Title: EIF4A1 – Eukaryotic initiation factor 4A-I in Homo sapiens (entries 1 to 294 of 1471)

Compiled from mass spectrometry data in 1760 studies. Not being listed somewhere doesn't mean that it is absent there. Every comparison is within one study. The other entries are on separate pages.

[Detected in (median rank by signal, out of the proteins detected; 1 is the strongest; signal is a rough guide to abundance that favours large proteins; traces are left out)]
- pluripotent stem cells [no. 17 of 5600 (1 study)]
- Flp-In T-REx 293 cells [no. 26 of 8300 (1 study)]
- LUHMES cells [no. 22 of 4700 (2 studies, 13 to 30)]
- HCCLM3 cells [no. 28 of 5800 (1 study)]
- trophectoderm-like cells [no. 35 of 8600 (1 study)]
- HFE145 cells [no. 19 of 2400 (1 study)]
- WPMY-1 cells [no. 23 of 3100 (1 study)]
- OECM-1 cells [no. 35 of 6700 (1 study)]
- AC16 cells [no. 34 of 6500 (2 studies, 27 to 42)]
- EGI-1 cells [no. 34 of 5800 (1 study)]
- SK-HEP-1 cells [no. 28 of 3600 (1 study)]
- H1299 cells [no. 40 of 7300 (3 studies, 38 to 55)]
- lymphoma cell lines [no. 47 of 9100 (1 study)]
- JeKo-1 cells [no. 37 of 5500 (1 study)]
- cultured cancer cells [no. 47 of 8300 (1 study)]
- NCI-H1650 cells [no. 30 of 3300 (1 study)]
- SW480 cells [no. 43 of 6500 (9 studies, middle half 36 to 56)]
- 143B cells [no. 36 of 4500 (1 study)]
- N/TERT keratinocytes [no. 37 of 4700 (1 study)]
- KM12L4a cells [no. 41 of 5600 (1 study)]
- SU-DIPGXIII cells [no. 28 of 2600 (1 study)]
- tumor pericytes [no. 41 of 5600 (1 study)]
- stem cell-derived cerebral organoids [no. 41 of 5600 (1 study)]
- HBEC3-KT cells [no. 38 of 4600 (1 study)]
- A375R cells [no. 42 of 5600 (1 study)]
- SK-N-BE(2) cells (Homo sapiens with Human alphaherpesvirus 3) [no. 42 of 5600 (1 study)]
- CCRF-CEM cells [no. 34 of 3600 (1 study)]
- MFM223 and MDA-MB-231 cells [no. 47 of 6900 (1 study)]
- WM239A cells [no. 48 of 7200 (1 study)]
- TEX cells [no. 47 of 6800 (1 study)]
- MUTZ-3 cells [no. 37 of 4200 (1 study)]
- ECRF24 cells [no. 34 of 3300 (1 study)]
- SW620 cells [no. 42 of 5000 (6 studies, 39 to 110)]
- LS1034 cells [no. 53 of 7900 (1 study)]
- CD8+ CAR-T cells [no. 48 of 6400 (1 study)]
- NCI-H1568 cells [no. 51 of 7200 (1 study)]
- KBM-7 cells [no. 53 of 7500 (1 study)]
- LN-18 cells [no. 29 of 2300 (1 study)]
- BT-20 cells [no. 48 of 6000 (2 studies, 38 to 58)]
- RKO cells [no. 45 of 5200 (9 studies, middle half 37 to 67)]
- BJ-5ta cells [no. 51 of 6400 (1 study)]
- LX-2 cells [no. 54 of 7300 (2 studies, 42 to 67)]
- MOLT-16 cells [no. 37 of 3400 (1 study)]
- H4 neuroglioma cells [no. 38 of 3500 (1 study)]
- UM-UC-3 cells [no. 42 of 4100 (2 studies, 28 to 56)]
- liver sinusoidal endothelial cells [no. 54 of 6800 (1 study)]
- induced pluripotent stem cells [no. 55 of 7000 (20 studies, middle half 37 to 130)]
- A375 cells [no. 50 of 5600 (16 studies, middle half 33 to 130)]
- PSN1 cells [no. 63 of 8900 (1 study)]
- PEER cells [no. 39 of 3400 (1 study)]
- Huh7 cells (Homo sapiens with SARS coronavirus) [no. 54 of 6500 (1 study)]
- A431/CCKBR cells [no. 40 of 3500 (1 study)]
- OCI-AML5 cells [no. 52 of 5900 (1 study)]
- ACHN cells [no. 40 of 3400 (1 study)]
- NBL-S cells [no. 43 of 3900 (1 study)]
- UT-7 cells [no. 53 of 5900 (1 study)]
- P12-ICHIKAWA cells [no. 40 of 3300 (1 study)]
- SCC61 cells [no. 40 of 3300 (1 study)]
- NLF cells [no. 42 of 3600 (1 study)]
- HCC1937 cells [no. 45 of 4100 (1 study)]
- C-28/I2 cells [no. 44 of 3800 (1 study)]
- HAP1 cells [no. 60 of 7000 (11 studies, middle half 36 to 120)]
- MelJuSo cells [no. 51 of 5000 (2 studies, 25 to 77)]
- HEK293 Flp-In cells [no. 66 of 8400 (1 study)]
- A673 cells [no. 56 of 5900 (2 studies, 53 to 58)]
- KARPAS-45 cells [no. 42 of 3400 (1 study)]
- THP-1 cells (Homo sapiens with Semliki Forest virus) [no. 51 of 4900 (1 study)]
- 451Lu cells [no. 46 of 4000 (1 study)]
- Expi293F cells [no. 43 of 3400 (1 study)]
- EA.hy926 cells [no. 66 of 7900 (2 studies, 37 to 94)]
- SD-1 cells [no. 56 of 5700 (1 study)]
- H9 embryonic stem cells [no. 50 of 4600 (1 study)]
- Huh1 cells [no. 57 of 5900 (2 studies, 45 to 69)]
- H441 cells [no. 65 of 7600 (3 studies, 44 to 450)]
- trophectoderm stem cells [no. 41 of 3000 (1 study)]
- GAMG cells [no. 62 of 7000 (2 studies, 47 to 78)]
- 1321N1 cells [no. 80 of 11000 (1 study)]
- OE19 cells [no. 44 of 3200 (1 study)]
- iPSC-derived cardiac cells [no. 64 of 6800 (1 study)]
- CHP-212 cells [no. 34 of 1900 (1 study)]
- C-33 A cells [no. 29 of 1400 (1 study)]
- HMC3 cells [no. 71 of 8200 (1 study)]
- GP2d cells [no. 62 of 6200 (1 study)]
- bladder cancer cell lines [no. 55 of 4900 (1 study)]
- 293T cells [no. 58 of 5400 (2 studies, 36 to 80)]
- hTERT RPE-1 cells [no. 67 of 7100 (3 studies, 67 to 220)]
- HPDE cells [no. 40 of 2500 (1 study)]
- 2102Ep cells [no. 45 of 3200 (1 study)]
- bone marrow mesenchymal progenitor cells [no. 47 of 3500 (1 study)]
- kidney tubular epithelial cells [no. 77 of 9200 (1 study)]
- HEK293 cells [no. 58 of 5100 (52 studies, middle half 34 to 79)]
- HUVEC-CS cells [no. 63 of 5900 (1 study)]
- DKFZ-BT66 cells [no. 62 of 5700 (1 study)]
- HLE-B3 cells [no. 56 of 4600 (1 study)]
- EOL-1 cells [no. 63 of 5900 (1 study)]
- ML-2 cells [no. 63 of 5800 (1 study)]
- SKOV3-IP1 cells [no. 66 of 6300 (1 study)]
- MDA-MB-415 cells [no. 53 of 4000 (1 study)]
- patient-derived tumoroids [no. 68 of 6600 (1 study)]
- MO3.13 cells [no. 36 of 1800 (4 studies, 15 to 67)]
- OVCAR-3 cells [no. 72 of 7300 (3 studies, 65 to 380)]
- MNT-1 cells [no. 64 of 5800 (2 studies, 35 to 93)]
- HEK293A cells [no. 56 of 4400 (1 study)]
- LNCaP AI cells [no. 70 of 6700 (1 study)]
- A-498 cells [no. 62 of 5300 (2 studies, 46 to 79)]
- HT-1080 cells [no. 61 of 5000 (5 studies, 43 to 100)]
- QBI-293 cells [no. 72 of 7000 (1 study)]
- HEK293T cells [no. 58 of 4500 (49 studies, middle half 33 to 92)]
- breast cell lines [no. 42 of 2300 (1 study)]
- K562 cells [no. 68 of 5900 (24 studies, middle half 51 to 120)]
- WaGa cells (Homo sapiens with Merkel cell polyomavirus) [no. 57 of 4200 (1 study)]
- MKN45 cells [no. 44 of 2400 (1 study)]
- PNT1A cells [no. 65 of 5300 (1 study)]
- differentiated neural progenitor cells [no. 69 of 5900 (1 study)]
- SET-2 cells [no. 69 of 5900 (1 study)]
- HFF-1 cells (Homo sapiens with Human betaherpesvirus 5) [no. 64 of 5100 (1 study)]
- triple-negative breast cancer cells [no. 43 of 2300 (1 study)]
- IMR-90 cells [no. 78 of 7500 (1 study)]
- 293T cells (Homo sapiens with Severe acute respiratory syndrome coronavirus 2) [no. 79 of 7600 (1 study)]
- SCaBER cells [no. 67 of 5400 (1 study)]
- DKFZ-BT40 cells [no. 69 of 5600 (1 study)]
- SU.86.86 cells [no. 82 of 7900 (1 study)]
- HCC827 cells [no. 62 of 4500 (2 studies, 59 to 65)]
- SW1463 cells [no. 86 of 8600 (1 study)]
- PANC-1 cells [no. 68 of 5300 (9 studies, middle half 62 to 78)]
- HEL cells [no. 69 of 5500 (1 study)]
- embryonic stem cells [no. 78 of 7100 (6 studies, 45 to 490)]
- A1847 cells [no. 62 of 4400 (1 study)]
- PC-3 and PC-3M cells [no. 48 of 2600 (1 study)]
- PL-21 cells [no. 71 of 5700 (1 study)]
- NCH82 cells [no. 48 of 2600 (1 study)]
- ACH-3P cells [no. 48 of 2600 (1 study)]
- OV81.2 cells [no. 80 of 7200 (1 study)]
- JSQ-3 cells [no. 54 of 3300 (1 study)]
- SW48 cells [no. 55 of 3400 (1 study)]
- gastric cancer cell lines [no. 82 of 7500 (1 study)]
- NCI-H1975 cells [no. 71 of 5500 (2 studies, 60 to 82)]
- U251 cells [no. 71 of 5400 (3 studies, 48 to 86)]
- AGS cells [no. 70 of 5300 (3 studies, 45 to 85)]
- lentoid bodies [no. 90 of 8700 (1 study)]
- KM12 cells [no. 72 of 5500 (2 studies, 25 to 120)]
- KM12SM cells [no. 79 of 6700 (1 study)]
- Ramos cells [no. 65 of 4500 (5 studies, 21 to 110)]
- brain microvascular endothelial cells [no. 68 of 4900 (5 studies, 58 to 310)]
- skin organoid epidermis [no. 82 of 7100 (1 study)]
- KM12C cells [no. 81 of 6800 (1 study)]
- HMEC-1 cells [no. 57 of 3300 (1 study)]
- MRC-5 cells (Homo sapiens with Simian adenovirus Y25 with Severe acute respiratory syndrome coronavirus 2) [no. 76 of 5900 (1 study)]
- bone marrow stromal stem cells [no. 60 of 3700 (1 study)]
- H226 cells [no. 56 of 3100 (1 study)]
- BLM cells [no. 88 of 7700 (1 study)]
- Ewing sarcoma cells [no. 86 of 7300 (1 study)]
- A549 cells (Homo sapiens with Influenza A virus) [no. 86 of 7100 (4 studies, 53 to 240)]
- hematopoietic stem cells [no. 60 of 3500 (1 study)]
- HPB-ALL cells [no. 58 of 3200 (1 study)]
- iPSC-derived macrophages [no. 68 of 4500 (4 studies, 64 to 400)]
- Huh7 cells [no. 82 of 6500 (14 studies, middle half 52 to 170)]
- RCC4 cells [no. 82 of 6300 (1 study)]
- TT cells [no. 93 of 8100 (1 study)]
- A549-ACE2 cells [no. 78 of 5700 (3 studies, 38 to 380)]
- A2780 cells [no. 81 of 6100 (4 studies, 32 to 100)]
- Flp-In 293 cells [no. 91 of 7700 (1 study)]
- IGROV1 cells [no. 75 of 5200 (1 study)]
- KYSE-270 cells [no. 95 of 8300 (1 study)]
- RPTEC/TERT1 cells [no. 60 of 3300 (2 studies, 56 to 65)]
- HCT116 cells [no. 74 of 4900 (33 studies, middle half 47 to 180)]
- SQ20B cells [no. 60 of 3200 (1 study)]
- LOUCY cells [no. 64 of 3600 (1 study)]
- Huh7 cells (Homo sapiens with MERS coronavirus) [no. 88 of 6900 (1 study)]
- MDA-MB-231 cells [no. 69 of 4100 (40 studies, middle half 53 to 130)]
- DU145 cells [no. 84 of 6200 (2 studies, 37 to 130)]
- HFE cells [no. 44 of 1700 (1 study)]
- naive pluripotent stem cells [no. 71 of 4300 (1 study)]
- A549-ACE2 cells (Homo sapiens with Severe acute respiratory syndrome-related coronavirus) [no. 82 of 5700 (1 study)]
- NT2 cells [no. 85 of 6100 (2 studies, 50 to 120)]
- trophoblast stem cells [no. 72 of 4400 (1 study)]
- LNCaP cells [no. 77 of 5000 (8 studies, middle half 69 to 88)]
- JHOC-5 cells [no. 90 of 6900 (2 studies, 89 to 92)]
- LS180 cells [no. 110 of 11000 (1 study)]
- A549 cells (Homo sapiens with Human adenovirus C serotype 5) [no. 82 of 5600 (1 study)]
- SIG-M5 cells [no. 84 of 5800 (1 study)]
- ChiPS4 cells [no. 69 of 3900 (1 study)]
- A549-ACE2 cells (Homo sapiens with Severe acute respiratory syndrome coronavirus 2) [no. 84 of 5700 (3 studies, 45 to 360)]
- podocytes [no. 58 of 2700 (2 studies, 51 to 64)]
- Huh7 xenograft tumor (Homo sapiens with Mus musculus) [no. 74 of 4400 (1 study)]
- SK-MEL-147 cells [no. 100 of 8000 (1 study)]
- A549 cells [no. 88 of 6200 (33 studies, middle half 67 to 170)]
- epithelial cells [no. 60 of 2900 (1 study)]
- iPSC-derived astrocytes (Homo sapiens with JC polyomavirus) [no. 98 of 7600 (1 study)]
- COR-L24 cells [no. 100 of 8500 (1 study)]
- SK-MEL-28 cells [no. 94 of 7000 (2 studies, 62 to 130)]
- DLD-1 cells [no. 70 of 3800 (9 studies, middle half 37 to 130)]
- A549-hACE2 cells (Homo sapiens with Severe acute respiratory syndrome coronavirus 2) [no. 93 of 6700 (1 study)]
- UPMD2 cells [no. 64 of 3200 (1 study)]
- SK-N-BE(2) cells [no. 92 of 6600 (2 studies, 64 to 120)]
- H1975 cells [no. 63 of 3000 (1 study)]
- SK-N-SH cells (Homo sapiens with Japanese encephalitis virus) [no. 65 of 3200 (1 study)]
- SK-N-BE(2)-C cells [no. 79 of 4700 (1 study)]
- KG-1 cells [no. 90 of 6000 (1 study)]
- MDA-MB-468 cells [no. 87 of 5600 (5 studies, 56 to 780)]
- CHLA-266 cells [no. 61 of 2700 (1 study)]
- U2OS cells [no. 81 of 4800 (20 studies, middle half 61 to 150)]
- organotypic epidermis [no. 96 of 6700 (1 study)]
- MV4-11 cells [no. 94 of 6300 (6 studies, 14 to 190)]
- ALL-SIL cells [no. 68 of 3300 (1 study)]
- MKN cells [no. 56 of 2200 (1 study)]
- colon cancer cells [no. 93 of 6100 (1 study)]
- MOLM-13 cells [no. 83 of 4800 (4 studies, 21 to 92)]
- SUM159PT cells [no. 89 of 5600 (6 studies, 34 to 770)]
- keratinocytes [no. 76 of 4100 (6 studies, 46 to 120)]
- 92-1 cells [no. 65 of 2900 (1 study)]
- dermal lymphatic endothelial cells [no. 82 of 4600 (1 study)]
- A549 cells (Homo sapiens with Influenza B virus) [no. 88 of 5300 (1 study)]
- iPSC-derived neurons [no. 100 of 6800 (6 studies, 28 to 240)]
- MIA PaCa-2 cells [no. 86 of 5000 (12 studies, middle half 58 to 170)]
- SK-N-SH cells (Homo sapiens with West Nile virus) [no. 69 of 3200 (1 study)]
- low-grade serous ovarian cancer cells [no. 71 of 3400 (1 study)]
- Jurkat cells [no. 86 of 5000 (18 studies, middle half 46 to 120)]
- U-87 MG cells [no. 88 of 5200 (4 studies, 13 to 120)]
- OCI-AML2 cells [no. 89 of 5200 (2 studies, 71 to 110)]
- low-density neutrophils [no. 70 of 3200 (1 study)]
- SH-SY5Y cells [no. 100 of 7100 (16 studies, middle half 67 to 120)]
- OE33 cells [no. 84 of 4600 (2 studies, 51 to 120)]
- olfactory neuroepithelial cells [no. 67 of 2900 (1 study)]
- prostate tumor xenograft [no. 48 of 1500 (1 study)]
- Huh7 cells (Homo sapiens with Zika virus) [no. 53 of 1800 (1 study)]
- T47D cells [no. 82 of 4300 (8 studies, middle half 57 to 150)]
- peripheral blood leukocytes [no. 80 of 4100 (1 study)]
- RD cells (Homo sapiens with Enterovirus A71) [no. 64 of 2600 (1 study)]
- myoblasts [no. 65 of 2700 (2 studies, 40 to 90)]
- imBMEP-A cells [no. 75 of 3500 (1 study)]
- ES-2 cells [no. 88 of 4800 (1 study)]
- A549-hACE2 cells [no. 100 of 6700 (1 study)]
- HEL92.1.7 cells [no. 97 of 5800 (1 study)]
- RS4;11 cells [no. 97 of 5800 (1 study)]
- prostate cancer cells [no. 110 of 7100 (3 studies, 45 to 240)]
- OCI-AML3 cells [no. 84 of 4300 (3 studies, 79 to 190)]
- SKM-1 cells [no. 99 of 6000 (1 study)]
- Mono-Mac-6 cells [no. 99 of 6000 (1 study)]
- OVCAR-8 cells [no. 100 of 6000 (3 studies, 70 to 340)]
- neural stem cells [no. 120 of 8400 (2 studies, 71 to 160)]
- T-ALL cells [no. 90 of 4800 (2 studies, 32 to 150)]
- MM6 cells [no. 100 of 5900 (1 study)]
- A549 cells (Homo sapiens with Simian adenovirus Y25 with Severe acute respiratory syndrome coronavirus 2) [no. 100 of 6400 (1 study)]
- iPSC-derived cardiomyocyte differentiation culture [no. 86 of 4400 (1 study)]
- C1R cells [no. 62 of 2200 (1 study)]
- ERα-CALUX cells [no. 90 of 4700 (1 study)]
- SiHa cells [no. 50 of 1400 (1 study)]
- 22Rv1 cells [no. 94 of 5100 (9 studies, middle half 67 to 350)]
- iPSC-derived myoblasts [no. 100 of 5700 (1 study)]
- SiHa cells (Homo sapiens with Human papillomavirus type 16) [no. 83 of 3900 (1 study)]
- Huh7 cells (Homo sapiens with Poliovirus) [no. 56 of 1800 (1 study)]
- mammary epithelial and breast cancer cell lines [no. 87 of 4300 (1 study)]
- iPSC-derived midbrain progenitor cells [no. 110 of 6700 (1 study)]
- HEK293T cells (Homo sapiens with Severe acute respiratory syndrome coronavirus 2) [no. 97 of 5200 (1 study)]
- H4 cells [no. 96 of 5100 (1 study)]
- MCF7 cells [no. 86 of 4100 (38 studies, middle half 60 to 130)]
- iPS cells [no. 78 of 3400 (5 studies, 75 to 130)]
- BE(2)-C cells [no. 100 of 5400 (2 studies, 65 to 130)]
- HUVEC [no. 100 of 6000 (7 studies, 33 to 270)]
- adipose-derived stem cells [no. 75 of 3100 (1 study)]
- Patu-T cells [no. 71 of 2800 (1 study)]
- neuroepithelial stem cells [no. 77 of 3200 (1 study)]
- HFFF2 cells (Homo sapiens with Human betaherpesvirus 5) [no. 110 of 6800 (1 study)]
- Hs 766T cells [no. 67 of 2400 (2 studies, 66 to 68)]
- Hs 578T cells [no. 100 of 5600 (2 studies, 96 to 110)]
- SUIT-2 cells [no. 66 of 2300 (2 studies, 55 to 77)]
- MDA-MB-436 cells [no. 56 of 1600 (1 study)]
- GSC456 glioblastoma stem cells [no. 120 of 7000 (1 study)]
- Ewing sarcoma xenograft tumors (Homo sapiens with Mus musculus) [no. 100 of 5600 (1 study)]
- AsPC-1 cells [no. 88 of 4000 (3 studies, 56 to 180)]
- NT2-D1 cells [no. 97 of 4800 (1 study)]
- NCI-H660 cells [no. 140 of 9500 (1 study)]
- Burkitt lymphoma tumor [no. 98 of 4900 (1 study)]
- cardiac microtissue [no. 81 of 3300 (1 study)]
- cerebral organoids [no. 100 of 5400 (9 studies, middle half 55 to 260)]
- NCI-H23 cells [no. 110 of 6100 (2 studies, 58 to 160)]
- astrocytes [no. 90 of 4000 (3 studies, 72 to 620)]
- OCI-Ly1 cells [no. 130 of 7900 (1 study)]
- H1688 cells [no. 67 of 2200 (1 study)]
- HSB-2 cells [no. 83 of 3300 (1 study)]
- PC-3 cells [no. 100 of 4900 (10 studies, middle half 59 to 120)]
- SK-MEL-239 cells [no. 99 of 4700 (1 study)]
- MRC-5 cells [no. 86 of 3500 (3 studies, 25 to 140)]
- SUP-T1 cells [no. 76 of 2700 (2 studies, 28 to 120)]
- NCI-H292 cells [no. 66 of 2000 (1 study)]
- LS174T cells [no. 100 of 4700 (2 studies, 31 to 170)]
- umbilical vein endothelial cells [no. 94 of 4100 (6 studies, 47 to 320)]
- activated CD4+ T cells [no. 87 of 3400 (1 study)]
- AC16 cells (Homo sapiens with Severe acute respiratory syndrome coronavirus 2) [no. 98 of 4400 (1 study)]
- BJ fibroblasts [no. 74 of 2500 (1 study)]
- PL45 cells [no. 74 of 2500 (1 study)]
- bone marrow reticulocytes [no. 62 of 1700 (1 study)]
- A431 cells [no. 120 of 6200 (4 studies, 58 to 5300)]